# Caenorhabditis elegans gei-4 (GEX Interacting protein)

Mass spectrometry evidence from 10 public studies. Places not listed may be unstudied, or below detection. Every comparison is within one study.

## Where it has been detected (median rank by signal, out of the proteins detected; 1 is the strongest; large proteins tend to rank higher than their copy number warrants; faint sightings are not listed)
- whole organism	#2300 of 5100 (3 studies, 1800 to 2900)
- whole animal	#2700 of 6000 (1 study)
- whole body	#3000 of 5000 (2 studies, 2700 to 3300)

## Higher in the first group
- whole L1 larvae of Caenorhabditis elegans (wild type N2); UV-B (60 mJ/cm2, 6 h) vs mock treatment: 1.5x (n=5)
- whole L1 larvae of Caenorhabditis elegans lin-52(n771) mutants; UV-B (60 mJ/cm2, 6 h) vs mock treatment: 1.5x (n=5)
- whole Caenorhabditis elegans worms; ufd-3 mutant vs wild type: 2.4x (n=3)
- insoluble fraction of lysate from non-synchronized hsp-17 deletion Caenorhabditis elegans heated at 37 °C; added Hsp16.2 vs no added chaperone: 3.5x (n=4)
- whole adult Caenorhabditis elegans worms fed E. coli HT115; adult day 12 vs adult day 2, both control RNAi: 2.9x (n=5)

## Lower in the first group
- insoluble fraction of lysate from non-synchronized hsp-17 deletion Caenorhabditis elegans heated at 37 °C; added Sip1 vs no added chaperone: 2.4x (n=4)
- whole adult Caenorhabditis elegans worms fed E. coli HT115; tif-1A RNAi vs control RNAi at adult day 12: 1.7x (n=5)

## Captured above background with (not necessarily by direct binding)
- streptavidin pull-downs of biotinylated proteins from whole Caenorhabditis elegans animals; DAF-16::TurboID pull-down vs control line pull-down, wild-type background: 32x (n=3)
- streptavidin pull-downs of biotinylated proteins from whole Caenorhabditis elegans animals; DAF-16::TurboID pull-down in daf-2(e1370) vs control line pull-down: 240x (n=3)